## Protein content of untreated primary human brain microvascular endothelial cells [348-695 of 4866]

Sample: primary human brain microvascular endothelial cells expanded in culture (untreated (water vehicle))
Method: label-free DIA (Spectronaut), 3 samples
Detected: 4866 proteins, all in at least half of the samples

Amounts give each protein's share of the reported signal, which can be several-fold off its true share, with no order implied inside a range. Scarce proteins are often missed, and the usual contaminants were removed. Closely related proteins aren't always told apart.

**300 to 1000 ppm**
AARS; ATP-binding cassette sub-family E member 1 (ABCE1); Aconitate hydratase, mitochondrial (ACO2); Actin-related protein 2 (ACTR2); ADSS; A-kinase anchor protein 12 (AKAP12); Delta-1-pyrroline-5-carboxylate synthase (ALDH18A1); Aldehyde dehydrogenase, mitochondrial (ALDH2); Fructose-bisphosphate aldolase C (ALDOC); Annexin A11 (ANXA11); Annexin A4 (ANXA4); Annexin A7 (ANXA7); AP-1 complex subunit beta-1 (AP1B1); Adipocyte plasma membrane-associated protein (APMAP); Adenine phosphoribosyltransferase (APRT); Actin-related protein 2/3 complex subunit 3 (ARPC3); ATPase family AAA domain-containing protein 3A (ATAD3A); Bifunctional purine biosynthesis protein ATIC (ATIC); Sarcoplasmic/endoplasmic reticulum calcium ATPase 2 (ATP2A2); ATP5C1; ATP5L; V-type proton ATPase catalytic subunit A (ATP6V1A); V-type proton ATPase subunit B, brain isoform (ATP6V1B2); Basigin (BSG); eIF5-mimic protein 2 (BZW1); Caldesmon (CALD1); F-actin-capping protein subunit alpha-2 (CAPZA2); Carbonyl reductase [NADPH] 1 (CBR1).
Chloride intracellular channel protein 4 (CLIC4); Clathrin light chain A (CLTA); Cytosolic non-specific dipeptidase (CNDP2); Procollagen galactosyltransferase 1 (COLGALT1); Coatomer subunit gamma-1 (COPG1); Coronin-1B (CORO1B); Coronin-1C (CORO1C); Coactosin-like protein (COTL1); Cytochrome c oxidase subunit 4 isoform 1, mitochondrial (COX4I1); Exportin-2 (CSE1L); Catenin beta-1 (CTNNB1); Cathepsin D (CTSD); Src substrate cortactin (CTTN); NADH-cytochrome b5 reductase 3 (CYB5R3); Cytoplasmic FMR1-interacting protein 1 (CYFIP1); Drebrin (DBN1); Dynactin subunit 1 (DCTN1); Dynactin subunit 2 (DCTN2); Probable ATP-dependent RNA helicase DDX17 (DDX17); Dynamin-1-like protein (DNM1L); Dihydropyrimidinase-related protein 3 (DPYSL3); Elongation factor 1-beta (EEF1B2); Eukaryotic translation initiation factor 2 subunit 1 (EIF2S1); Eukaryotic translation initiation factor 2 subunit 3 (EIF2S3); Eukaryotic translation initiation factor 3 subunit E (EIF3E); Eukaryotic translation initiation factor 3 subunit L (EIF3L); Eukaryotic initiation factor 4A-III (EIF4A3); Eukaryotic translation initiation factor 6 (EIF6).
ELAV-like protein 1 (ELAVL1); Endoglin (ENG); Endoplasmic reticulum resident protein 29 (ERP29); Endoplasmic reticulum resident protein 44 (ERP44); S-formylglutathione hydrolase (ESD); Eukaryotic peptide chain release factor subunit 1 (ETF1); Electron transfer flavoprotein subunit beta (ETFB); Ezrin (EZR); Fatty acid-binding protein 5 (FABP5); FAM213A; Phenylalanine--tRNA ligase beta subunit (FARSB); Farnesyl pyrophosphate synthase (FDPS); Peptidyl-prolyl cis-trans isomerase FKBP4 (FKBP4); Protein flightless-1 homolog (FLII); RNA-binding protein FUS (FUS); Ras GTPase-activating protein-binding protein 1 (G3BP1); GARS; Trifunctional purine biosynthetic protein adenosine-3 (GART); 1,4-alpha-glucan-branching enzyme (GBE1); Stalled ribosome sensor GCN1 (GCN1); Guanine nucleotide-binding protein G(I)/G(S)/G(T) subunit beta-2 (GNB2); High mobility group protein HMG-I/HMG-Y (HMGA1); High mobility group protein B3 (HMGB3); Heme oxygenase 1 (HMOX1); Heterogeneous nuclear ribonucleoprotein D0 (HNRNPD); Heterogeneous nuclear ribonucleoprotein H3 (HNRNPH3); Heterogeneous nuclear ribonucleoprotein L (HNRNPL); Heterogeneous nuclear ribonucleoprotein U-like protein 2 (HNRNPUL2).
Peroxisomal multifunctional enzyme type 2 (HSD17B4); E3 ubiquitin-protein ligase HUWE1 (HUWE1); Insulin-like growth factor 2 mRNA-binding protein 3 (IGF2BP3); Inhibitor of nuclear factor kappa-B kinase-interacting protein (IKBIP); MICOS complex subunit MIC60 (IMMT); Inosine-5'-monophosphate dehydrogenase 2 (IMPDH2); Integrin alpha-2 (ITGA2); Integrin alpha-V (ITGAV); KARS; BTB/POZ domain-containing protein KCTD12 (KCTD12); Laminin subunit beta-1 (LAMB1); Laminin subunit gamma-1 (LAMC1); Lysosome-associated membrane glycoprotein 1 (LAMP1); Cytosol aminopeptidase (LAP3); LARS; LIM and SH3 domain protein 1 (LASP1); Lamin-B1 (LMNB1); Lamin-B2 (LMNB2); Mitogen-activated protein kinase 3 (MAPK3); MARS; S-adenosylmethionine synthase isoform type-2 (MAT2A); DNA replication licensing factor MCM3 (MCM3); DNA replication licensing factor MCM6 (MCM6); DNA replication licensing factor MCM7 (MCM7); Malate dehydrogenase, cytoplasmic (MDH1); Cytochrome c oxidase subunit 2 (MT-CO2); Myosin regulatory light polypeptide 9 (MYL9); NACA.
NARS; Nuclear receptor coactivator 5 (NCOA5); 5'-nucleotidase (NT5E); Nuclear migration protein nudC (NUDC); 2-oxoglutarate dehydrogenase complex component E1 (OGDH); Obg-like ATPase 1 (OLA1); Ubiquitin thioesterase OTUB1 (OTUB1); Prolyl 3-hydroxylase 1 (P3H1); Bifunctional phosphoribosylaminoimidazole carboxylase/phosphoribosylaminoimidazole succinocarboxamide synthetase (PAICS); Poly [ADP-ribose] polymerase 1 (PARP1); Proliferating cell nuclear antigen (PCNA); PDZ and LIM domain protein 1 (PDLIM1); PDZ and LIM domain protein 5 (PDLIM5); Xaa-Pro dipeptidase (PEPD); Phosphoribosylformylglycinamidine synthase (PFAS); 6-phosphogluconolactonase (PGLS); Perilipin-3 (PLIN3); Procollagen-lysine,2-oxoglutarate 5-dioxygenase 1 (PLOD1); Procollagen-lysine,2-oxoglutarate 5-dioxygenase 2 (PLOD2); Multifunctional procollagen lysine hydroxylase and glycosyltransferase LH3 (PLOD3); Inorganic pyrophosphatase (PPA1); Protein phosphatase 1F (PPM1F); Serine/threonine-protein phosphatase 2A catalytic subunit alpha isoform (PPP2CA); Serine/threonine-protein phosphatase 2A 65 kDa regulatory subunit A alpha isoform (PPP2R1A); Thioredoxin-dependent peroxide reductase, mitochondrial (PRDX3); Peroxiredoxin-4 (PRDX4); Peroxiredoxin-5, mitochondrial (PRDX5); Glucosidase 2 subunit beta (PRKCSH).
Protein arginine N-methyltransferase 1 (PRMT1); Endothelial protein C receptor (PROCR); Proteasome subunit alpha type-1 (PSMA1); Proteasome subunit alpha type-4 (PSMA4); Proteasome subunit alpha type-6 (PSMA6); Proteasome subunit alpha type-7 (PSMA7); Proteasome subunit beta type-5 (PSMB5); Proteasome subunit beta type-6 (PSMB6); 26S proteasome regulatory subunit 4 (PSMC1); 26S proteasome regulatory subunit 6A (PSMC3); 26S proteasome regulatory subunit 6B (PSMC4); 26S proteasome non-ATPase regulatory subunit 11 (PSMD11); 26S proteasome non-ATPase regulatory subunit 3 (PSMD3); 26S proteasome non-ATPase regulatory subunit 6 (PSMD6); Polypyrimidine tract-binding protein 1 (PTBP1); Ras-related protein Rab-1A (RAB1A); Ras-related protein Rab-35 (RAB35); Ran GTPase-activating protein 1 (RANGAP1); Ras-related protein Rap-1b (RAP1B); Histone-binding protein RBBP4 (RBBP4); RNA-binding protein 14 (RBM14); RNA-binding motif protein, X chromosome (RBMX); Aminopeptidase B (RNPEP); Large ribosomal subunit protein uL16 (RPL10); Large ribosomal subunit protein uL22 (RPL17); Large ribosomal subunit protein eL19 (RPL19); Large ribosomal subunit protein eL22 (RPL22); Large ribosomal subunit protein uL29 (RPL35).
Large ribosomal subunit protein eL36 (RPL36); Large ribosomal subunit protein P1 (RPLP1); Dolichyl-diphosphooligosaccharide--protein glycosyltransferase subunit 2 (RPN2); Small ribosomal subunit protein eS10 (RPS10); Small ribosomal subunit protein eS17 (RPS17); Small ribosomal subunit protein eS26 (RPS26); Ribosomal protein eS27-like (RPS27L); Ribonucleoside-diphosphate reductase large subunit (RRM1); RuvB-like 1 (RUVBL1); Protein transport protein Sec23A (SEC23A); Serpin B6 (SERPINB6); Serpin B9 (SERPINB9); Protein SET (SET); Splicing factor 3B subunit 1 (SF3B1); Splicing factor 3B subunit 2 (SF3B2); Small nuclear ribonucleoprotein-associated proteins B and B' (SNRPB/SNRPN); Small nuclear ribonucleoprotein Sm D2 (SNRPD2); Small nuclear ribonucleoprotein Sm D3 (SNRPD3); Sorting nexin-3 (SNX3); Serine/arginine repetitive matrix protein 2 (SRRM2); Serine/arginine-rich splicing factor 6 (SRSF6); Serine/arginine-rich splicing factor 7 (SRSF7); Lupus La protein (SSB); FACT complex subunit SSRP1 (SSRP1); Stomatin (STOM); Dolichyl-diphosphooligosaccharide--protein glycosyltransferase subunit STT3A (STT3A); Switch-associated protein 70 (SWAP70); Heterogeneous nuclear ribonucleoprotein Q (SYNCRIP).
Thyroid hormone receptor-associated protein 3 (THRAP3); Tight junction protein 2 (TJP2); Transportin-1 (TNPO1); Nucleoprotein TPR (TPR); Tubulin-like protein alpha-4B (TUBA4B); Ubiquitin-conjugating enzyme E2 variant 1 (UBE2V1); UDP-glucose 6-dehydrogenase (UGDH); UDP-glucose:glycoprotein glucosyltransferase 1 (UGGT1); Cytochrome b-c1 complex subunit 1, mitochondrial (UQCRC1); Ubiquitin carboxyl-terminal hydrolase 5 (USP5); Non-selective voltage-gated ion channel VDAC3 (VDAC3); Vacuolar protein sorting-associated protein 35 (VPS35); YARS; 14-3-3 protein gamma (YWHAG).

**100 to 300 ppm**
Very long-chain specific acyl-CoA dehydrogenase, mitochondrial (ACADVL); Acetyl-CoA acetyltransferase, mitochondrial (ACAT1); Acetyl-CoA acetyltransferase, cytosolic (ACAT2); Cytoplasmic aconitate hydratase (ACO1); Cytosolic acyl coenzyme A thioester hydrolase (ACOT7); Protein AHNAK2 (AHNAK2); Activator of 90 kDa heat shock protein ATPase homolog 1 (AHSA1); Adenylate kinase isoenzyme 1 (AK1).
Acidic leucine-rich nuclear phosphoprotein 32 family member A (ANP32A); Annexin A3 (ANXA3); AP-2 complex subunit alpha-1 (AP2A1); AP-2 complex subunit alpha-2 (AP2A2); DNA repair nuclease/redox regulator APEX1 (APEX1); Rho guanine nucleotide exchange factor 2 (ARHGEF2); Actin-related protein 2/3 complex subunit 1B (ARPC1B); Actin-related protein 2/3 complex subunit 5 (ARPC5).
Calcyclin-binding protein (CACYBP); Caveolae-associated protein 2 (CAVIN2); Cell cycle and apoptosis regulator protein 2 (CCAR2); CD44 antigen (CD44); Hsp90 co-chaperone Cdc37 (CDC37); Cell division control protein 42 homolog (CDC42); Cytochrome c oxidase subunit 5B, mitochondrial (COX5B); Cysteine-rich protein 2 (CRIP2).
Cold shock domain-containing protein E1 (CSDE1); CTP synthase 1 (CTPS1); Cullin-4B (CUL4B); Cytochrome c (CYCS); Nucleolar RNA helicase 2 (DDX21); Dihydrolipoyllysine-residue acetyltransferase component of pyruvate dehydrogenase complex, mitochondrial (DLAT); Dihydrolipoyllysine-residue succinyltransferase component of 2-oxoglutarate dehydrogenase complex, mitochondrial (DLST); Dynamin-2 (DNM2).
Thymidylate kinase (DTYMK); Deoxyuridine 5'-triphosphate nucleotidohydrolase, mitochondrial (DUT); Dynein light chain 2, cytoplasmic (DYNLL2); Endothelin-converting enzyme 1 (ECE1); Early endosome antigen 1 (EEA1); EH domain-containing protein 1 (EHD1); EH domain-containing protein 3 (EHD3); Eukaryotic translation initiation factor 4B (EIF4B).
Eukaryotic translation initiation factor 4 gamma 2 (EIF4G2); Eukaryotic translation initiation factor 4H (EIF4H); FAM129B; Filamin-binding LIM protein 1 (FBLIM1); Four and a half LIM domains protein 2 (FHL2); Peptidyl-prolyl cis-trans isomerase FKBP3 (FKBP3); Golgi apparatus protein 1 (GLG1); Guanine nucleotide-binding protein subunit alpha-12 (GNA12).
N-acetylglucosamine-6-sulfatase (GNS); Gelsolin (GSN); H2AFZ; Beta-hexosaminidase subunit beta (HEXB); High mobility group protein B2 (HMGB2); Heterogeneous nuclear ribonucleoprotein A/B (HNRNPAB); Heterogeneous nuclear ribonucleoprotein F (HNRNPF); Importin-5 (IPO5).
Importin-7 (IPO7); Jupiter microtubule associated homolog 1 (JPT1); Kinesin-1 heavy chain (KIF5B); Importin subunit alpha-1 (KPNA2); Keratin, type I cytoskeletal 18 (KRT18); Lysosome-associated membrane glycoprotein 2 (LAMP2); Leukotriene A-4 hydrolase (LTA4H); Mitogen-activated protein kinase 1 (MAPK1).
Microtubule-associated protein RP/EB family member 1 (MAPRE1); Methionine adenosyltransferase 2 subunit beta (MAT2B); DNA replication licensing factor MCM5 (MCM5); Matrix metalloproteinase-14 (MMP14); Mannosyl-oligosaccharide glucosidase (MOGS); Alpha-soluble NSF attachment protein (NAPA); Nuclear autoantigenic sperm protein (NASP); NADH-ubiquinone oxidoreductase 75 kDa subunit, mitochondrial (NDUFS1).
Nicotinamide N-methyltransferase (NNMT); BOS complex subunit NOMO2 (NOMO2); Vesicle-fusing ATPase (NSF); NSFL1 cofactor p47 (NSFL1C); Nuclear pore complex protein Nup93 (NUP93); Ornithine aminotransferase, mitochondrial (OAT); Bifunctional 3'-phosphoadenosine 5'-phosphosulfate synthase 2 (PAPSS2); Pyruvate dehydrogenase E1 component subunit alpha, somatic form, mitochondrial (PDHA1).
PDZ and LIM domain protein 4 (PDLIM4); Phosphopentomutase (PGM2); Protein PML (PML); cAMP-dependent protein kinase type I-alpha regulatory subunit (PRKAR1A); Pre-mRNA-processing factor 19 (PRPF19); Proteasome subunit alpha type-5 (PSMA5); Proteasome subunit beta type-2 (PSMB2); 26S proteasome regulatory subunit 8 (PSMC5).
26S proteasome regulatory subunit 10B (PSMC6); 26S proteasome non-ATPase regulatory subunit 12 (PSMD12); 26S proteasome non-ATPase regulatory subunit 13 (PSMD13); 26S proteasome non-ATPase regulatory subunit 5 (PSMD5); Proteasome activator complex subunit 1 (PSME1); Peroxidasin homolog (PXDN); Ras-related protein Rab-5B (RAB5B); Ras-related protein Rab-6A (RAB6A).
Ras-related C3 botulinum toxin substrate 2 (RAC2); UV excision repair protein RAD23 homolog B (RAD23B); RNA-binding protein Raly (RALY); Protein RCC2 (RCC2); Large ribosomal subunit protein eL24 (RPL24); Large ribosomal subunit protein eL28 (RPL28); Large ribosomal subunit protein eL34 (RPL34); Large ribosomal subunit protein eL33 (RPL35A).
Large ribosomal subunit protein uL6 (RPL9); RNA-splicing ligase RtcB homolog (RTCB); Protein S100-A10 (S100A10); SAP domain-containing ribonucleoprotein (SARNP); Lysosome membrane protein 2 (SCARB2); SERPINE1 mRNA-binding protein 1 (SERBP1); Serpin B8 (SERPINB8); Splicing factor 3A subunit 1 (SF3A1).
Endophilin-A2 (SH3GL1); ADP/ATP translocase 3 (SLC25A6); U1 small nuclear ribonucleoprotein 70 kDa (SNRNP70); U2 small nuclear ribonucleoprotein A' (SNRPA1); Sorcin (SRI); Spermidine synthase (SRM); Serine/arginine-rich splicing factor 2 (SRSF2); Serine/arginine-rich splicing factor 9 (SRSF9).
Hsc70-interacting protein (ST13); Signal transducer and activator of transcription 1-alpha/beta (STAT1); Serine-threonine kinase receptor-associated protein (STRAP); Tubulin-specific chaperone A (TBCA); Transmembrane emp24 domain-containing protein 9 (TMED9); Tumor protein D54 (TPD52L2); Tripeptidyl-peptidase 2 (TPP2); Heat shock protein 75 kDa, mitochondrial (TRAP1).
Thioredoxin (TXN); Thioredoxin domain-containing protein 17 (TXNDC17); Splicing factor U2AF 65 kDa subunit (U2AF2); Ubiquitin-conjugating enzyme E2 L3 (UBE2L3); Cytochrome b-c1 complex subunit 2, mitochondrial (UQCRC2); Ubiquitin carboxyl-terminal hydrolase 14 (USP14); Utrophin (UTRN); Exportin-1 (XPO1).
Tyrosine-protein kinase Yes (YES1); 14-3-3 protein eta (YWHAH).